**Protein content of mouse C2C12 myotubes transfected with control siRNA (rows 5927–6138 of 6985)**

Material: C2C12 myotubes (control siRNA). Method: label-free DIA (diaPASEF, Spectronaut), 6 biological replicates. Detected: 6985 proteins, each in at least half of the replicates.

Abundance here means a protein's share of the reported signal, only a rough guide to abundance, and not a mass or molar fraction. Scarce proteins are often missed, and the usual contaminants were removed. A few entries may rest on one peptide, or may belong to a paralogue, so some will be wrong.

rank	gene name	name	amount (ppm)	found in
5927	Cdc42se2	CDC42 small effector protein 2	8.8	6/6
5928	Nsa2	Ribosome biogenesis protein NSA2 homolog	8.8	6/6
5929	Mtmr6	Phosphatidylinositol-3,5-bisphosphate 3-phosphatase MTMR6	8.8	6/6
5930	Ubl7	Ubiquitin-like protein 7	8.8	6/6
5931	Ddx10	Probable ATP-dependent RNA helicase DDX10	8.8	6/6
5932	Miga2	Mitoguardin 2	8.8	6/6
5933	Apc	Adenomatous polyposis coli protein	8.8	6/6
5934	Mroh1	Maestro heat-like repeat-containing protein family member 1	8.8	6/6
5935	Dgcr8	Microprocessor complex subunit DGCR8	8.8	6/6
5936	Gabpb1	GA-binding protein subunit beta-1	8.8	6/6
5937	C1d	Nuclear nucleic acid-binding protein C1D	8.8	5/6
5938	Usp33	Ubiquitin carboxyl-terminal hydrolase 33	8.8	5/6
5939	Bicra	BRD4-interacting chromatin-remodeling complex-associated protein	8.8	6/6
5940	Bcr	Breakpoint cluster region protein	8.8	4/6
5941	Dnajb14	DnaJ homolog subfamily B member 14	8.8	6/6
5942	Robo1	Roundabout homolog 1	8.7	6/6
5943	Slc31a2	Protein SLC31A2	8.7	6/6
5944	Ccnh	Cyclin-H	8.7	6/6
5945	Ptpn14	Tyrosine-protein phosphatase non-receptor type 14	8.7	5/6
5946	Tbc1d8b	TBC1 domain family member 8B	8.7	6/6
5947	Tex2	Testis-expressed protein 2	8.7	6/6
5948	Asf1b	Histone chaperone ASF1B	8.7	6/6
5949	Srfbp1	Serum response factor-binding protein 1	8.7	6/6
5950	Gng10	Guanine nucleotide-binding protein G(I)/G(S)/G(O) subunit gamma-10	8.7	6/6
5951	Spg11	Spatacsin	8.7	6/6
5952	Daglb	Diacylglycerol lipase-beta	8.7	6/6
5953	Pou2f1	POU domain, class 2, transcription factor 1	8.7	6/6
5954	Als2	Alsin	8.7	6/6
5955	Atp11b	Phospholipid-transporting ATPase IF	8.7	6/6
5956	Coa8	Cytochrome c oxidase assembly factor 8	8.7	6/6
5957	C1qtnf5	Complement C1q tumor necrosis factor-related protein 5	8.7	6/6
5958	Cyld	Ubiquitin carboxyl-terminal hydrolase CYLD	8.7	6/6
5959	Fn3krp	Ketosamine-3-kinase	8.7	6/6
5960	Tfpi	Tissue factor pathway inhibitor	8.7	6/6
5961	Brd8	Bromodomain-containing protein 8	8.7	6/6
5962	Manbal	Protein MANBAL	8.6	6/6
5963	Sugp1	SURP and G-patch domain-containing protein 1	8.6	6/6
5964	Nedd1	Protein NEDD1	8.6	6/6
5965	Zbtb1	Zinc finger and BTB domain-containing protein 1	8.6	6/6
5966	Rnls	Renalase	8.6	6/6
5967	Ankzf1	tRNA endonuclease ANKZF1	8.6	6/6
5968	Timm21	Mitochondrial import inner membrane translocase subunit Tim21	8.6	5/6
5969	Smpdl3a	Cyclic GMP-AMP phosphodiesterase SMPDL3A	8.6	6/6
5970	Prmt3	Protein arginine N-methyltransferase 3	8.6	6/6
5971	Lig1	DNA ligase 1	8.6	6/6
5972	Arel1	Apoptosis-resistant E3 ubiquitin protein ligase 1	8.6	6/6
5973	Ing3	Inhibitor of growth protein 3	8.6	6/6
5974	Actr8	Actin-related protein 8	8.6	6/6
5975	Ryr3	Ryanodine receptor 3	8.6	6/6
5976	Mocs1	Molybdenum cofactor biosynthesis protein 1	8.6	6/6
5977	Ap5b1	AP-5 complex subunit beta-1	8.6	6/6
5978	Rundc1	RUN domain-containing protein 1	8.6	6/6
5979	Utp25	U3 small nucleolar RNA-associated protein 25 homolog	8.6	6/6
5980	Romo1	Reactive oxygen species modulator 1	8.6	6/6
5981	Zc3h13	Zinc finger CCCH domain-containing protein 13	8.6	6/6
5982	Ube2q1	Ubiquitin-conjugating enzyme E2 Q1	8.5	6/6
5983	Abca3	Phospholipid-transporting ATPase ABCA3	8.5	6/6
5984	Kti12	Protein KTI12 homolog	8.5	6/6
5985	Exosc1	Exosome complex component CSL4	8.5	6/6
5986	Sgce	Epsilon-sarcoglycan	8.5	6/6
5987	Klhl22	Kelch-like protein 22	8.5	6/6
5988	Ppil2	RING-type E3 ubiquitin-protein ligase PPIL2	8.5	6/6
5989	Tnks	Poly [ADP-ribose] polymerase tankyrase-1	8.5	6/6
5990	Ankmy2	Ankyrin repeat and MYND domain-containing protein 2	8.5	6/6
5991	Clasrp	CLK4-associating serine/arginine rich protein	8.5	6/6
5992	Cbll1	E3 ubiquitin-protein ligase Hakai	8.5	6/6
5993	Eif1ad	Probable RNA-binding protein EIF1AD	8.5	6/6
5994	Kdm3a	Lysine-specific demethylase 3A	8.5	6/6
5995	Pkp1	Plakophilin-1	8.5	6/6
5996	Fgfr4	Fibroblast growth factor receptor 4	8.5	6/6
5997	Lcmt1	Leucine carboxyl methyltransferase 1	8.5	6/6
5998	Lrp6	Low-density lipoprotein receptor-related protein 6	8.5	6/6
5999	Tubgcp3	Gamma-tubulin complex component 3	8.5	6/6
6000	Gnpnat1	Glucosamine 6-phosphate N-acetyltransferase	8.5	6/6
6001	Pmepa1	Protein TMEPAI	8.5	6/6
6002	Gpd1	Glycerol-3-phosphate dehydrogenase [NAD(+)], cytoplasmic	8.4	6/6
6003	Txnip	Thioredoxin-interacting protein	8.4	6/6
6004	Zbtb45	Zinc finger and BTB domain-containing protein 45	8.4	6/6
6005	Tnip1	TNFAIP3-interacting protein 1	8.4	6/6
6006	C2cd2l	Phospholipid transfer protein C2CD2L	8.4	6/6
6007	Lifr	Leukemia inhibitory factor receptor	8.4	6/6
6008	Zeb2	Zinc finger E-box-binding homeobox 2	8.4	6/6
6009	Sema4b	Semaphorin-4B	8.4	6/6
6010	Cemip	Cell migration-inducing and hyaluronan-binding protein	8.4	5/6
6011	Shb	SH2 domain-containing adapter protein B	8.4	6/6
6012	Kcnj2	Inward rectifier potassium channel 2	8.4	6/6
6013	Tfcp2	Alpha-globin transcription factor CP2	8.4	6/6
6014	Mto1	5-taurinomethyluridine-[tRNA] synthase subunit MTO1, mitochondrial	8.4	6/6
6015	Keap1	Kelch-like ECH-associated protein 1	8.4	6/6
6016	Emilin2	EMILIN-2	8.4	6/6
6017	Hmgxb4	HMG box domain-containing 4	8.4	6/6
6018	Eml4	Echinoderm microtubule-associated protein-like 4	8.4	5/6
6019	Fnbp1l	Formin-binding protein 1-like	8.4	6/6
6020	Aasdhppt	L-aminoadipate-semialdehyde dehydrogenase-phosphopantetheinyl transferase	8.4	6/6
6021	Notch2	Neurogenic locus notch homolog protein 2	8.4	6/6
6022	Ubr1	E3 ubiquitin-protein ligase UBR1	8.4	6/6
6023	2310022A10Rik	Uncharacterized protein C19orf47 homolog	8.3	6/6
6024	Triobp	TRIO and F-actin-binding protein	8.3	6/6
6025	Timp3	Metalloproteinase inhibitor 3	8.3	5/6
6026	Map3k4	Mitogen-activated protein kinase kinase kinase 4	8.3	6/6
6027	Gramd2b	GRAM domain-containing protein 2B	8.3	6/6
6028	Cdk12	Cyclin-dependent kinase 12	8.3	6/6
6029	Steep1	STING ER exit protein	8.3	6/6
6030	Pcbd1	Pterin-4-alpha-carbinolamine dehydratase	8.3	5/6
6031	Katna1	Katanin p60 ATPase-containing subunit A1	8.3	6/6
6032	Slc43a2	Large neutral amino acids transporter small subunit 4	8.3	6/6
6033	Usp40	Ubiquitin carboxyl-terminal hydrolase 40	8.3	6/6
6034	Abca2	ATP-binding cassette sub-family A member 2	8.3	6/6
6035	Vcpkmt	Protein N-lysine methyltransferase METTL21D	8.3	6/6
6036	Leng8	Leukocyte receptor cluster member 8 homolog	8.3	6/6
6037	Tspan13	Tetraspanin-13	8.3	6/6
6038	Asb5	Ankyrin repeat and SOCS box protein 5	8.3	6/6
6039	Ciao3	Cytosolic iron-sulfur assembly component 3	8.3	6/6
6040	Ptrhd1	Putative peptidyl-tRNA hydrolase PTRHD1	8.3	6/6
6041	Inpp4a	Inositol polyphosphate-4-phosphatase type I A	8.3	6/6
6042	Tbl1x	F-box-like/WD repeat-containing protein TBL1X	8.3	6/6
6043	Stxbp2	Syntaxin-binding protein 2	8.3	6/6
6044	Pign	GPI ethanolamine phosphate transferase 1	8.2	6/6
6045	Tyk2	Non-receptor tyrosine-protein kinase TYK2	8.2	6/6
6046	Dennd5b	DENN domain-containing protein 5B	8.2	6/6
6047	Plekhf1	Pleckstrin homology domain-containing family F member 1	8.2	6/6
6048	Chst12	Carbohydrate sulfotransferase 12	8.2	6/6
6049	Tk1	Thymidine kinase, cytosolic	8.2	6/6
6050	Crabp2	Cellular retinoic acid-binding protein 2	8.2	6/6
6051	Tha1	L-threonine aldolase	8.2	6/6
6052	Ybey	Endoribonuclease YbeY	8.2	6/6
6053	Sgf29	SAGA-associated factor 29	8.2	5/6
6054	Ube2f	NEDD8-conjugating enzyme UBE2F	8.2	6/6
6055	Dph6	Diphthine--ammonia ligase	8.2	6/6
6056	Agap3	Arf-GAP with GTPase, ANK repeat and PH domain-containing protein 3	8.2	6/6
6057	Plekhb2	Pleckstrin homology domain-containing family B member 2	8.2	4/6
6058	Rlim	E3 ubiquitin-protein ligase RLIM	8.2	6/6
6059	Gemin8	Gem-associated protein 8	8.2	5/6
6060	Egln1	Egl nine homolog 1	8.1	5/6
6061	Clk2	Dual specificity protein kinase CLK2	8.1	4/6
6062	Smg9	Nonsense-mediated mRNA decay factor SMG9	8.1	6/6
6063	Rad1	Cell cycle checkpoint protein RAD1	8.1	5/6
6064	Setd2	Histone-lysine N-methyltransferase SETD2	8.1	6/6
6065	Adamtsl2	ADAMTS-like protein 2	8.1	6/6
6066	Tnrc6a	Trinucleotide repeat-containing gene 6A protein	8.1	6/6
6067	Qpctl	Glutaminyl-peptide cyclotransferase-like protein	8.1	6/6
6068	Surf2	Surfeit locus protein 2	8.1	6/6
6069	Elp4	Elongator complex protein 4	8.1	6/6
6070	Slc29a3	Equilibrative nucleoside transporter 3	8.1	5/6
6071	Stk10	Serine/threonine-protein kinase 10	8.1	6/6
6072	Arhgap5	Rho GTPase-activating protein 5	8.1	6/6
6073	Ttl	Tubulin--tyrosine ligase	8.1	6/6
6074	Ndrg4	Protein NDRG4	8.1	6/6
6075	Mtg1	Mitochondrial ribosome-associated GTPase 1	8.1	6/6
6076	Ube2a	Ubiquitin-conjugating enzyme E2 A	8.1	3/6
6077	Angel1	Protein angel homolog 1	8.1	6/6
6078	Polg2	DNA polymerase subunit gamma-2	8.1	6/6
6079	Katnal1	Katanin p60 ATPase-containing subunit A-like 1	8.1	6/6
6080	Akt1s1	Proline-rich AKT1 substrate 1	8	6/6
6081	Mllt1	Btk-PH-domain binding protein	8	6/6
6082	Eps8	Epidermal growth factor receptor kinase substrate 8	8	6/6
6083	Kcnn3	Small conductance calcium-activated potassium channel protein 3	8	6/6
6084	Bok	Bcl-2-related ovarian killer protein	8	4/6
6085	Mtm1	Myotubularin	8	6/6
6086	Orc2	Origin recognition complex subunit 2	8	6/6
6087	Hyal1	Hyaluronidase-1	8	6/6
6088	9330159F19Rik	RIKEN cDNA 9330159F19 gene	8	6/6
6089	Ctf1	Cardiotrophin-1	8	6/6
6090	Hmgn2	Non-histone chromosomal protein HMG-17	8	6/6
6091	Pop7	Ribonuclease P protein subunit p20	8	6/6
6092	Mtfmt	Methionyl-tRNA formyltransferase, mitochondrial	8	6/6
6093	Mink1	Misshapen-like kinase 1	8	6/6
6094	Eapp	E2F-associated phosphoprotein	8	6/6
6095	Tbcel	Tubulin-specific chaperone cofactor E-like protein	8	6/6
6096	Pex1	Peroxisomal ATPase PEX1	8	6/6
6097	Klhl24	Kelch-like protein 24	8	6/6
6098	Gmds	GDP-mannose 4,6 dehydratase	8	5/6
6099	Slc5a3	Sodium/myo-inositol cotransporter	8	6/6
6100	Tsen54	tRNA-splicing endonuclease subunit Sen54	8	6/6
6101	Sema3e	Semaphorin-3E	7.9	6/6
6102	Prkrip1	PRKR-interacting protein 1	7.9	6/6
6103	Chrac1	Chromatin accessibility complex protein 1	7.9	6/6
6104	Pcif1	mRNA (2'-O-methyladenosine-N(6)-)-methyltransferase	7.9	6/6
6105	Actr5	Actin-related protein 5	7.9	6/6
6106	Gpr155	Lysosomal cholesterol signaling protein	7.9	6/6
6107	Vps33b	Vacuolar protein sorting-associated protein 33B	7.9	6/6
6108	Adh7	All-trans-retinol dehydrogenase [NAD(+)] ADH7	7.9	6/6
6109	As3mt	Arsenite methyltransferase	7.9	5/6
6110	Cep85	Centrosomal protein of 85 kDa	7.9	6/6
6111	Lbh	Protein LBH	7.9	6/6
6112	Kdm5c	Lysine-specific demethylase 5C	7.9	6/6
6113	Ckmt2	Creatine kinase S-type, mitochondrial	7.9	6/6
6114	Mindy2	Ubiquitin carboxyl-terminal hydrolase MINDY-2	7.9	6/6
6115	Katnb1	Katanin p80 WD40 repeat-containing subunit B1	7.9	6/6
6116	Col25a1	Collagen alpha-1(XXV) chain	7.9	6/6
6117	Rbis	Ribosomal biogenesis factor	7.9	6/6
6118	Grk6	G protein-coupled receptor kinase 6	7.9	6/6
6119	Mrm2	rRNA methyltransferase 2, mitochondrial	7.9	6/6
6120	Cyp4f17	Cytochrome P450, family 4, subfamily f, polypeptide 17	7.9	6/6
6121	Hectd4	HECT domain E3 ubiquitin protein ligase 4	7.8	6/6
6122	Nckipsd	NCK-interacting protein with SH3 domain	7.8	6/6
6123	Wipf2	WAS/WASL-interacting protein family member 2	7.8	4/6
6124	Usp13	Ubiquitin carboxyl-terminal hydrolase 13	7.8	6/6
6125	Mdc1	Mediator of DNA damage checkpoint protein 1	7.8	6/6
6126	Zc3h7a	Zinc finger CCCH type-containing 7 A	7.8	6/6
6127	Lrig2	Leucine-rich repeats and immunoglobulin-like domains protein 2	7.8	6/6
6128	Cd14	Monocyte differentiation antigen CD14	7.8	6/6
6129	Pja2	E3 ubiquitin-protein ligase Praja-2	7.8	6/6
6130	Ecd	Protein ecdysoneless homolog	7.8	6/6
6131	Ssx2ip	Afadin- and alpha-actinin-binding protein	7.8	6/6
6132	Rpusd4	Pseudouridylate synthase RPUSD4, mitochondrial	7.8	6/6
6133	Acad10	Acyl-CoA dehydrogenase family member 10	7.8	6/6
6134	Slc25a25	Mitochondrial adenyl nucleotide antiporter SLC25A25	7.8	6/6
6135	Lynx1	Ly-6/neurotoxin-like protein 1	7.8	6/6
6136	Ncor1	Nuclear receptor corepressor 1	7.8	6/6
6137	Ttc33	Tetratricopeptide repeat protein 33	7.8	6/6
6138	Gabarapl1	Gamma-aminobutyric acid receptor-associated protein-like 1	7.7	5/6